Title: VIT_13s0019g03470 (Eukaryotic translation initiation factor 3 subunit F) in Vitis vinifera

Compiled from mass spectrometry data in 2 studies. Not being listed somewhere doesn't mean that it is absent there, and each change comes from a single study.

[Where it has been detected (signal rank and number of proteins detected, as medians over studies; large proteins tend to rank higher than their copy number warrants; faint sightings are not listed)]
• leaf petiole [#680 of 3900 (1 study)]
• leaf petiole (Vitis vinifera with Grapevine red blotch virus) [#690 of 4000 (1 study)]
• young leaf [#660 of 2400 (1 study)]
• young leaf (Vitis vinifera with Grapevine red blotch virus) [#680 of 2400 (1 study)]
• berry skin [#560 of 1000 (1 study)]
• leaf (Vitis vinifera with Grapevine red blotch virus) [#980 of 3000 (1 study)]
• berry skin (Vitis vinifera with Vitis labrusca) [#540 of 820 (1 study)]
• leaf [#1100 of 2900 (1 study)]
• berry skin (Vitis vinifera with Vitis berlandieri with Vitis riparia) [#640 of 1000 (1 study)]